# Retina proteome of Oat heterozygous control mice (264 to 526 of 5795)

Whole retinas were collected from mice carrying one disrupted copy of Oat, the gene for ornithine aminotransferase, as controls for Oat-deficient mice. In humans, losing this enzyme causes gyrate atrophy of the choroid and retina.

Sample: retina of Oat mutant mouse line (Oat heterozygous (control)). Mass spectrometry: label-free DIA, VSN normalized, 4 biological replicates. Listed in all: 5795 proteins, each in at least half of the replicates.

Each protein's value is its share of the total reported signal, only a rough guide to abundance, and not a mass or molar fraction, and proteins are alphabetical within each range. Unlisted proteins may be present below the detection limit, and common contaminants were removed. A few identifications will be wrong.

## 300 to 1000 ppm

| gene name | accession | protein |
| --- | --- | --- |
| Aars1 | Q8BGQ7 | Alanine--tRNA ligase, cytoplasmic |
| Abat | P61922 | 4-aminobutyrate aminotransferase, mitochondrial |
| Aco1 | P28271 | Cytoplasmic aconitate hydratase |
| Acot7 | Q91V12 | Cytosolic acyl coenzyme A thioester hydrolase |
| Actn4 | P57780 | Alpha-actinin-4 |
| Actr2 | P61161 | Actin-related protein 2 |
| Actr3 | Q99JY9 | Actin-related protein 3 |
| Adh5 | P28474 | Alcohol dehydrogenase class-3 |
| Afg2a | Q3UMC0 | ATPase family gene 2 protein homolog A |
| Akr1a1 | Q9JII6 | Aldo-keto reductase family 1 member A1 |
| Aldh1a1 | P24549 | Aldehyde dehydrogenase 1A1 |
| Amph | Q7TQF7 | Amphiphysin |
| Anp32b | Q9EST5 | Acidic leucine-rich nuclear phosphoprotein 32 family member B |
| Anxa5 | P48036 | Annexin A5 |
| Anxa6 | P14824 | Annexin A6 |
| Ap1b1 | O35643 | AP-1 complex subunit beta-1 |
| Ap2a1 | P17426 | AP-2 complex subunit alpha-1 |
| Ap2a2 | P17427 | AP-2 complex subunit alpha-2 |
| Ap2b1 | Q9DBG3 | AP-2 complex subunit beta |
| Ap2m1 | P84091 | AP-2 complex subunit mu |
| Apex1 | P28352 | DNA repair nuclease/redox regulator APEX1 |
| Api5 | O35841 | Apoptosis inhibitor 5 |
| Arl3 | Q9WUL7 | ADP-ribosylation factor-like protein 3 |
| Arpc4 | P59999 | Actin-related protein 2/3 complex subunit 4 |
| Atp1b3 | P97370 | Sodium/potassium-transporting ATPase subunit beta-3 |
| Atp2b1 | G5E829 | Plasma membrane calcium-transporting ATPase 1 |
| Atp5f1d | Q9D3D9 | ATP synthase F(1) complex subunit delta, mitochondrial |
| Atp5mf | P56135 | ATP synthase F(0) complex subunit f, mitochondrial |
| Atp5pb | Q9CQQ7 | ATP synthase peripheral stalk subunit b, mitochondrial |
| Atp5pd | Q9DCX2 | ATP synthase peripheral stalk subunit d, mitochondrial |
| Atp6v0d1 | P51863 | V-type proton ATPase subunit d 1 |
| Atp6v1e1 | P50518 | V-type proton ATPase subunit E 1 |
| Bsg | P18572 | Basigin |
| Bub3 | Q9WVA3 | Mitotic checkpoint protein BUB3 |
| Cadm2 | Q8BLQ9 | Cell adhesion molecule 2 |
| Cadps | Q80TJ1 | Calcium-dependent secretion activator 1 |
| Calu | O35887 | Calumenin |
| Capzb | P47757 | F-actin-capping protein subunit beta |
| Cbr1 | P48758 | Carbonyl reductase [NADPH] 1 |
| Ccar2 | Q8VDP4 | Cell cycle and apoptosis regulator protein 2 |
| Chd4 | Q6PDQ2 | Chromodomain-helicase-DNA-binding protein 4 |
| Cirbp | P60824 | Cold-inducible RNA-binding protein |
| Cmas | Q99KK2 | N-acylneuraminate cytidylyltransferase |
| Cmpk1 | Q9DBP5 | UMP-CMP kinase |
| Cndp2 | Q9D1A2 | Cytosolic non-specific dipeptidase |
| Cntn1 | P12960 | Contactin-1 |
| Copb1 | Q9JIF7 | Coatomer subunit beta |
| Copb2 | O55029 | Coatomer subunit beta' |
| Cotl1 | Q9CQI6 | Coactosin-like protein |
| Cox5a | P12787 | Cytochrome c oxidase subunit 5A, mitochondrial |
| Crabp1 | P62965 | Cellular retinoic acid-binding protein 1 |
| Cs | Q9CZU6 | Citrate synthase, mitochondrial |
| Ctbp2 | P56546 | C-terminal-binding protein 2 |
| Ctsd | P18242 | Cathepsin D |
| Cul5 | Q9D5V5 | Cullin-5 |
| Cycs | P62897 | Cytochrome c, somatic |
| Dbn1 | Q9QXS6 | Drebrin |
| Dcps | Q9DAR7 | m7GpppX diphosphatase |
| Ddah1 | Q9CWS0 | N(G),N(G)-dimethylarginine dimethylaminohydrolase 1 |
| Ddost | O54734 | Dolichyl-diphosphooligosaccharide--protein glycosyltransferase 48 kDa subunit |
| Ddx46 | Q569Z5 | Probable ATP-dependent RNA helicase DDX46 |
| Dek | Q7TNV0 | Protein DEK |
| Dlat | Q8BMF4 | Dihydrolipoyllysine-residue acetyltransferase component of pyruvate dehydrogenase complex, mitochondrial |
| Dld | O08749 | Dihydrolipoyl dehydrogenase, mitochondrial |
| Dnm1l | Q8K1M6 | Dynamin-1-like protein |
| Dnpep | Q9Z2W0 | Aspartyl aminopeptidase |
| Dpp3 | Q99KK7 | Dipeptidyl peptidase 3 |
| Dstn | Q9R0P5 | Destrin |
| Dync1li1 | Q8R1Q8 | Cytoplasmic dynein 1 light intermediate chain 1 |
| Eef1b | O70251 | Elongation factor 1-beta |
| Eftud2 | O08810 | 116 kDa U5 small nuclear ribonucleoprotein component |
| Eif2s1 | Q6ZWX6 | Eukaryotic translation initiation factor 2 subunit 1 |
| Eif3a | P23116 | Eukaryotic translation initiation factor 3 subunit A |
| Eif3b | Q8JZQ9 | Eukaryotic translation initiation factor 3 subunit B |
| Eif4a3 | Q91VC3 | Eukaryotic initiation factor 4A-III |
| Eif4b | Q8BGD9 | Eukaryotic translation initiation factor 4B |
| Eif5a | P63242 | Eukaryotic translation initiation factor 5A-1 |
| Eno2 | P17183 | Gamma-enolase |
| Eno3 | P21550 | Beta-enolase |
| Epb41l3 | Q9WV92 | Band 4.1-like protein 3 |
| Eprs1 | Q8CGC7 | Bifunctional glutamate/proline--tRNA ligase |
| Farsb | Q9WUA2 | Phenylalanine--tRNA ligase beta subunit |
| Fkbp3 | Q62446 | Peptidyl-prolyl cis-trans isomerase FKBP3 |
| Fkbp4 | P30416 | Peptidyl-prolyl cis-trans isomerase FKBP4 |
| Flna | Q8BTM8 | Filamin-A |
| Fus | P56959 | RNA-binding protein FUS |
| Gars1 | Q9CZD3 | Glycine--tRNA ligase |
| Glod4 | Q9CPV4 | Glyoxalase domain-containing protein 4 |
| Glud1 | P26443 | Glutamate dehydrogenase 1, mitochondrial |
| Gm11214 | V9GX06 | Predicted gene 11214 |
| Gm20425 | E9Q035 | Predicted gene 20425 |
| Gnai2 | P08752 | Guanine nucleotide-binding protein G(i) subunit alpha-2 |
| Gnas | Q6R0H7 | Guanine nucleotide-binding protein G(s) subunit alpha isoforms XLas |
| Gtf2i | Q9ESZ8 | General transcription factor II-I |
| H3-5 | P02301 | Histone H3.3C |
| Hadhb | Q99JY0 | Trifunctional enzyme subunit beta, mitochondrial |
| Hbb-b2 | P02089 | Hemoglobin subunit beta-2 |
| Hcfc1 | Q61191 | Host cell factor 1 |
| Hdgf | P51859 | Hepatoma-derived growth factor |
| Hnrnpa0 | Q9CX86 | Heterogeneous nuclear ribonucleoprotein A0 |
| Hnrnpr | Q8VHM5 | Heterogeneous nuclear ribonucleoprotein R |
| Hnrnpul1 | Q8VDM6 | Heterogeneous nuclear ribonucleoprotein U-like protein 1 |
| Hprt1 | P00493 | Hypoxanthine-guanine phosphoribosyltransferase |
| Hspa9 | P38647 | Stress-70 protein, mitochondrial |
| Huwe1 | Q7TMY8 | E3 ubiquitin-protein ligase HUWE1 |
| Hyou1 | Q9JKR6 | Hypoxia up-regulated protein 1 |
| Iars1 | Q8BU30 | Isoleucine--tRNA ligase, cytoplasmic |
| Idh3a | Q9D6R2 | Isocitrate dehydrogenase [NAD] subunit alpha, mitochondrial |
| Idh3b | Q91VA7 | Isocitrate dehydrogenase |
| Impa1 | O55023 | Inositol monophosphatase 1 |
| Kif5b | Q61768 | Kinesin-1 heavy chain |
| Kpnb1 | P70168 | Importin subunit beta-1 |
| Lancl1 | O89112 | Glutathione S-transferase LANCL1 |
| Lars1 | Q8BMJ2 | Leucine--tRNA ligase, cytoplasmic |
| Lasp1 | Q61792 | LIM and SH3 domain protein 1 |
| Lmnb2 | P21619 | Lamin-B2 |
| Lta4h | P24527 | Leukotriene A-4 hydrolase |
| Map6 | Q7TSJ2 | Microtubule-associated protein 6 |
| Mapk1 | P63085 | Mitogen-activated protein kinase 1 |
| Marcks | P26645 | Myristoylated alanine-rich C-kinase substrate |
| Msi1 | Q61474 | RNA-binding protein Musashi homolog 1 |
| Mta2 | Q9R190 | Metastasis-associated protein MTA2 |
| Myg1 | Q9JK81 | MYG1 exonuclease |
| Myh14 | Q6URW6 | Myosin-14 |
| Myh9 | Q8VDD5 | Myosin-9 |
| Myl6 | Q60605 | Myosin light polypeptide 6 |
| Naca | P70670 | Nascent polypeptide-associated complex subunit alpha, muscle-specific form |
| Napa | Q9DB05 | Alpha-soluble NSF attachment protein |
| Nasp | Q99MD9 | Nuclear autoantigenic sperm protein |
| Ndrg3 | Q9QYF9 | Protein NDRG3 |
| Ndufs3 | Q9DCT2 | NADH dehydrogenase [ubiquinone] iron-sulfur protein 3, mitochondrial |
| Nedd4 | P46935 | E3 ubiquitin-protein ligase NEDD4 |
| Nsfl1c | Q9CZ44 | NSFL1 cofactor p47 |
| Nudt21 | Q9CQF3 | Cleavage and polyadenylation specificity factor subunit 5 |
| Numa1 | E9Q7G0 | Nuclear mitotic apparatus protein 1 |
| Ogdh | Q60597 | 2-oxoglutarate dehydrogenase complex component E1 |
| Oxct1 | Q9D0K2 | Succinyl-CoA:3-ketoacid coenzyme A transferase 1, mitochondrial |
| Pafah1b1 | P63005 | Platelet-activating factor acetylhydrolase IB subunit beta |
| Pafah1b2 | Q61206 | Platelet-activating factor acetylhydrolase IB subunit alpha2 |
| Pafah1b3 | Q61205 | Platelet-activating factor acetylhydrolase IB subunit alpha1 |
| Parp1 | P11103 | Poly [ADP-ribose] polymerase 1 |
| Pcbp1 | P60335 | Poly(rC)-binding protein 1 |
| Pcbp2 | Q61990 | Poly(rC)-binding protein 2 |
| Pcbp3 | P57722 | Poly(rC)-binding protein 3 |
| Pde6a | P27664 | Rod cGMP-specific 3',5'-cyclic phosphodiesterase subunit alpha |
| Pdha1 | P35486 | Pyruvate dehydrogenase E1 component subunit alpha, somatic form, mitochondrial |
| Pdhb | Q9D051 | Pyruvate dehydrogenase E1 component subunit beta, mitochondrial |
| Pdia6 | Q922R8 | Protein disulfide-isomerase A6 |
| Pea15 | Q62048 | Astrocytic phosphoprotein PEA-15 |
| Pfas | Q5SUR0 | Phosphoribosylformylglycinamidine synthase |
| Pfkl | P12382 | ATP-dependent 6-phosphofructokinase, liver type |
| Pgls | Q9CQ60 | 6-phosphogluconolactonase |
| Pgrmc1 | O55022 | Membrane-associated progesterone receptor component 1 |
| Phb1 | P67778 | Prohibitin 1 |
| Phb2 | O35129 | Prohibitin-2 |
| Pitpnm1 | O35954 | Membrane-associated phosphatidylinositol transfer protein 1 |
| Plxnb2 | B2RXS4 | Plexin-B2 |
| Ppp1r7 | Q3UM45 | Protein phosphatase 1 regulatory subunit 7 |
| Ppp2ca | P63330 | Serine/threonine-protein phosphatase 2A catalytic subunit alpha isoform |
| Prdx4 | O08807 | Peroxiredoxin-4 |
| Prep | Q9QUR6 | Prolyl endopeptidase |
| Prkcsh | O08795 | Glucosidase 2 subunit beta |
| Prmt1 | Q9JIF0 | Protein arginine N-methyltransferase 1 |
| Prpf6 | Q91YR7 | Pre-mRNA-processing factor 6 |
| Prph2 | P15499 | Peripherin-2 |
| Psip1 | Q99JF8 | PC4 and SFRS1-interacting protein |
| Psma1 | Q9R1P4 | Proteasome subunit alpha type-1 |
| Psma3 | O70435 | Proteasome subunit alpha type-3 |
| Psma5 | Q9Z2U1 | Proteasome subunit alpha type-5 |
| Psma6 | Q9QUM9 | Proteasome subunit alpha type-6 |
| Psmc1 | P62192 | 26S proteasome regulatory subunit 4 |
| Psmc3 | O88685 | 26S proteasome regulatory subunit 6A |
| Psmc5 | P62196 | 26S proteasome regulatory subunit 8 |
| Psmd1 | Q3TXS7 | 26S proteasome non-ATPase regulatory subunit 1 |
| Psmd11 | Q8BG32 | 26S proteasome non-ATPase regulatory subunit 11 |
| Psmd13 | Q9WVJ2 | 26S proteasome non-ATPase regulatory subunit 13 |
| Psmd3 | P14685 | 26S proteasome non-ATPase regulatory subunit 3 |
| Pspc1 | Q8R326 | Paraspeckle component 1 |
| Ptma | P26350 | Prothymosin alpha |
| Pygb | Q8CI94 | Glycogen phosphorylase, brain form |
| Rab35 | Q6PHN9 | Ras-related protein Rab-35 |
| Rbp1 | Q00915 | Retinol-binding protein 1 |
| Rcc2 | Q8BK67 | Protein RCC2 |
| Rdh12 | Q8BYK4 | Retinol dehydrogenase 12 |
| Rho | P15409 | Rhodopsin |
| Rom1 | P32958 | Rod outer segment membrane protein 1 |
| Rpl10a | P53026 | Large ribosomal subunit protein uL1 |
| Rpl11 | Q9CXW4 | Large ribosomal subunit protein uL5 |
| Rpl12 | P35979 | Large ribosomal subunit protein uL11 |
| Rpl13a | P19253 | Large ribosomal subunit protein uL13 |
| Rpl14 | Q9CR57 | Large ribosomal subunit protein eL14 |
| Rpl15 | Q9CZM2 | Large ribosomal subunit protein eL15 |
| Rpl17 | Q9CPR4 | Large ribosomal subunit protein uL22 |
| Rpl22 | P67984 | Large ribosomal subunit protein eL22 |
| Rpl23a | P62751 | Large ribosomal subunit protein uL23 |
| Rpl26 | P61255 | Large ribosomal subunit protein uL24 |
| Rpl27a | P14115 | Large ribosomal subunit protein uL15 |
| Rpl5 | P47962 | Large ribosomal subunit protein uL18 |
| Rplp0 | P14869 | Large ribosomal subunit protein uL10 |
| Rplp2 | P99027 | Large ribosomal subunit protein P2 |
| Rpn2 | Q9DBG6 | Dolichyl-diphosphooligosaccharide--protein glycosyltransferase subunit 2 |
| Rps10 | P63325 | Small ribosomal subunit protein eS10 |
| Rps15a | P62245 | Small ribosomal subunit protein uS8 |
| Rps2 | P25444 | Small ribosomal subunit protein uS5 |
| Rps20 | P60867 | Small ribosomal subunit protein uS10 |
| Rps28 | P62858 | Small ribosomal subunit protein eS28 |
| Rps3a | P97351 | Small ribosomal subunit protein eS1 |
| Rps7 | P62082 | Small ribosomal subunit protein eS7 |
| Rufy3 | Q9D394 | Protein RUFY3 |
| Ruvbl1 | P60122 | RuvB-like 1 |
| Sarnp | Q9D1J3 | SAP domain-containing ribonucleoprotein |
| Sars1 | P26638 | Serine--tRNA ligase, cytoplasmic |
| Sart3 | Q9JLI8 | Spliceosome associated factor 3, U4/U6 recycling protein |
| Sdha | Q8K2B3 | Succinate dehydrogenase [ubiquinone] flavoprotein subunit, mitochondrial |
| Septin7 | O55131 | Septin-7 |
| Sf3b1 | Q99NB9 | Splicing factor 3B subunit 1 |
| Slc12a5 | Q91V14 | Solute carrier family 12 member 5 |
| Slc1a3 | P56564 | Excitatory amino acid transporter 1 |
| Slc25a11 | Q9CR62 | Mitochondrial 2-oxoglutarate/malate carrier protein |
| Slc3a2 | P10852 | Amino acid transporter heavy chain SLC3A2 |
| Smc3 | Q9CW03 | Structural maintenance of chromosomes protein 3 |
| Sncb | Q91ZZ3 | Beta-synuclein |
| Snd1 | Q78PY7 | Staphylococcal nuclease domain-containing protein 1 |
| Snrnp70 | Q62376 | U1 small nuclear ribonucleoprotein 70 kDa |
| Snrpd2 | P62317 | Small nuclear ribonucleoprotein Sm D2 |
| Srsf2 | Q62093 | Serine/arginine-rich splicing factor 2 |
| Srsf3 | P84104 | Serine/arginine-rich splicing factor 3 |
| Srsf5 | O35326 | Serine/arginine-rich splicing factor 5 |
| Srsf7 | Q8BL97 | Serine/arginine-rich splicing factor 7 |
| Ssb | P32067 | Lupus La protein homolog |
| St13 | Q99L47 | Hsc70-interacting protein |
| Sumo2 | P61957 | Small ubiquitin-related modifier 2 |
| Syncrip | Q7TMK9 | Heterogeneous nuclear ribonucleoprotein Q |
| Synj1 | Q8CHC4 | Synaptojanin-1 |
| Syp | Q62277 | Synaptophysin |
| Tagln3 | Q9R1Q8 | Transgelin-3 |
| Tardbp | Q921F2 | TAR DNA-binding protein 43 |
| Tcea1 | P10711 | Transcription elongation factor A protein 1 |
| Thop1 | Q8C1A5 | Thimet oligopeptidase |
| Thrap3 | Q569Z6 | Thyroid hormone receptor-associated protein 3 |
| Top1 | Q04750 | DNA topoisomerase 1 |
| Tpr | F6ZDS4 | Nucleoprotein TPR |
| Tsn | Q62348 | Translin |
| Tuba4a | P68368 | Tubulin alpha-4A chain |
| Tubb3 | Q9ERD7 | Tubulin beta-3 chain |
| Tubb4a | Q9D6F9 | Tubulin beta-4A chain |
| Tufm | Q8BFR5 | Elongation factor Tu, mitochondrial |
| Tulp1 | Q9Z273 | Tubby-related protein 1 |
| Txn | P10639 | Thioredoxin |
| U2af2 | P26369 | Splicing factor U2AF 65 kDa subunit |
| Uba2 | Q9Z1F9 | SUMO-activating enzyme subunit 2 |
| Uchl1 | Q9R0P9 | Ubiquitin carboxyl-terminal hydrolase isozyme L1 |
| Uggt1 | Q6P5E4 | UDP-glucose:glycoprotein glucosyltransferase 1 |
| Upf1 | Q9EPU0 | Regulator of nonsense transcripts 1 |
| Uqcrfs1 | Q9CR68 | Cytochrome b-c1 complex subunit Rieske, mitochondrial |
| Uso1 | Q9Z1Z0 | General vesicular transport factor p115 |
| Vars1 | Q9Z1Q9 | Valine--tRNA ligase |
| Vps35 | Q9EQH3 | Vacuolar protein sorting-associated protein 35 |
| Wdr1 | O88342 | WD repeat-containing protein 1 |
| Xpo1 | Q6P5F9 | Exportin-1 |
| Yars1 | Q91WQ3 | Tyrosine--tRNA ligase, cytoplasmic |
| Ywhab | Q9CQV8 | 14-3-3 protein beta/alpha |
| Ywhah | P68510 | 14-3-3 protein eta |